## Fbxw16 (F-box and WD-40 domain protein 16), Mus musculus

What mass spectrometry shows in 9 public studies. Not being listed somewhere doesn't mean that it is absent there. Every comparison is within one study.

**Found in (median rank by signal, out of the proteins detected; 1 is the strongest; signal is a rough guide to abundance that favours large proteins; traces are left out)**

full-grown oocytes | rank 68 of 4200 (1 study)
oocytes | rank 140 of 1500 (5 studies, 62 to 3400)
oocytes and preimplantation embryos | rank 200 of 2600 (1 study)
MII oocytes | rank 170 of 1800 (2 studies, 90 to 250)
mini-oocytes | rank 880 of 6000 (1 study)

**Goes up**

postnatal day 5 vs day 2, in oocytes isolated from mouse ovaries: 19-fold (n=6)
postnatal day 10 vs day 5, in oocytes isolated from mouse ovaries: 2.8-fold (n=6)
postnatal day 15 vs day 10, in oocytes isolated from mouse ovaries: 2.6-fold (n=6)

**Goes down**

4F mini-oocytes (day 21) vs in vivo fully grown oocytes, in oocyte-like cells (mini-oocytes) induced in culture from mouse embryonic stem cells vs fully grown oocytes collected from ovaries of mice: 19-fold (n=3)
8F mini-oocytes (day 21) vs in vivo fully grown oocytes, in oocyte-like cells (mini-oocytes) induced in culture from mouse embryonic stem cells vs fully grown oocytes collected from ovaries of mice: 16-fold (n=3)